ERVMER34-1 (Endogenous retroviral envelope protein HEMO), Homo sapiens

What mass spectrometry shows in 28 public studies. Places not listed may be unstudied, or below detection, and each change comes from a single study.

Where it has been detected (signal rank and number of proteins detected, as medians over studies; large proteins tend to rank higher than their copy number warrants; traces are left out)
• amniotic fluid: #970 of 1700 (2 studies, 940 to 990)
• anus: #1800 of 2600 (1 study)
• placenta barrier model: #4000 of 7000 (1 study)
• SW620 cells: #4200 of 7200 (1 study)
• SUM159PT cells: #4200 of 7200 (1 study)
• NCI-H660 cells: #5000 of 9500 (1 study)
• SW480 cells: #4300 of 6800 (2 studies, 3400 to 5200)
• HT-29 cells: #5000 of 7500 (1 study)
• HCT116 cells: #6600 of 9700 (2 studies, 6000 to 7100)

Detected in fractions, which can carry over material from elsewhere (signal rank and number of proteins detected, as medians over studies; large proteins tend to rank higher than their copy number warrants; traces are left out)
• SW480 cells, culture medium: #340 of 3700 (2 studies, 170 to 500)
• BxPC-3 cells, culture medium: #430 of 2600 (1 study)
• HCT116 cells, culture medium: #420 of 2500 (1 study)
• LS1034 cells, culture medium: #810 of 5700 (1 study)
• induced pluripotent stem cells, culture medium: #420 of 1600 (1 study)
• Man-13 embryonic stem cells, culture medium: #620 of 2300 (1 study)

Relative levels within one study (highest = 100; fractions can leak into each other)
• CAL-51 cells 100, HCC1143 cells 80, HCC38 cells 74, HCC1419 cells 45, down to SUM149PT cells 32
• NCI-H1437 cells culture medium 100, NCI-H23 cells culture medium 30

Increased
• human JMSU1 bladder cancer cells; erdafitinib-resistant vs parental: 1.9x (n=3)
• culture supernatant of human N/TERT keratinocytes grown on fibronectin; HPV8-E7 wild type vs empty vector: 3.2x (n=6)
• human SW1222 colorectal cancer cells; acidic pH 6.4 vs pH 7.4, both in hypoxia: 2.1x (n=3)

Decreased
• human A431 epidermoid carcinoma cells; gefitinib (48 h) vs untreated, both with control siRNA: 1.5x (n=3)
• embryoid bodies differentiated from human H9 embryonic stem cells vs human H9 embryonic stem cells; embryoid body differentiation vs undifferentiated stem cells: 1.8x (n=3)
• embryoid bodies differentiated from human HS980 embryonic stem cells vs human HS980 embryonic stem cells; embryoid body differentiation vs undifferentiated stem cells: 1.4x (n=3)
• human HCC827 lung adenocarcinoma cells; gefitinib-resistant HCC827/GR vs parental HCC827: quantified only in HCC827 parental (n=3)
• human HCT116 cells with auxin-inducible degron-tagged UPF1; auxin-induced UPF1 depletion (12 h) vs DMSO: 2.5x (n=3)
• human HCT116 cells with auxin-inducible degron-tagged UPF1; auxin-induced UPF1 depletion (15 h) vs DMSO: 2.5x (n=5)
• human HCT116 cells with auxin-inducible degron-tagged UPF1; auxin-induced UPF1 depletion (18 h) vs DMSO: 3.3x (n=5)
• human HCT116 cells with auxin-inducible degron-tagged UPF1; auxin-induced UPF1 depletion (24 h) vs DMSO: 4.2x (n=4)
• human KOLF2.1J iPSCs differentiated into neurons in culture; day 3 of neuronal differentiation vs undifferentiated iPSCs: quantified only in day 0 (n=5)
• conditioned culture medium of human Man-13 embryonic stem cells; E6 medium (no FGF2 or TGFβ, 48 h) vs E8 medium: 3.3x (n=4)
• human SW620 colorectal adenocarcinoma cells vs human SW480 colorectal adenocarcinoma cells; SW620 vs SW480 cells: 1.5x (n=3)

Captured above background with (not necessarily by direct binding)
• PhastID proximity-labeling streptavidin pull-downs from human A549 cells; KRAS G12V PhastID pull-down vs no-bait control: 2.6x (n=3)